Gallus gallus Nop domain-containing protein (NOP56)

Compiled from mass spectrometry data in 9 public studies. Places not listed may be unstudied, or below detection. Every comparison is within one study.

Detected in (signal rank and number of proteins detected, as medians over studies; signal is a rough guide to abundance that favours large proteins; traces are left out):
- DT40 cells: no. 200 of 5100 (2 studies, 190 to 210)
- chondrogenic micromass culture: no. 460 of 5900 (1 study)
- midbrain: no. 620 of 5800 (1 study)
- bursa of Fabricius (Gallus gallus with Reticuloendotheliosis virus): no. 710 of 5600 (1 study)
- brain: no. 2000 of 6300 (1 study)
- liver: no. 1800 of 5300 (1 study)

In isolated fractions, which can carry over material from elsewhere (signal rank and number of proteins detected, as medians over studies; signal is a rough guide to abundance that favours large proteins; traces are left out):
- cultured cells, chromosome scaffold: no. 16 of 300 (1 study)
- DT40 cells, chromatin: no. 180 of 4200 (1 study)

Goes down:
- chondrogenic micromass cultures from chicken embryonic limb bud chondroprogenitor cells | day 15 vs day 1 of chondrogenic culture | 2.1× (n=3)
- chondrogenic micromass cultures from chicken embryonic limb bud chondroprogenitor cells | day 6 vs day 1 of chondrogenic culture | 2.3× (n=3)

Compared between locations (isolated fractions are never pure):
- Gallus gallus embryo cells | migrasomes (collagen) vs cell body | 2× lower (n=3)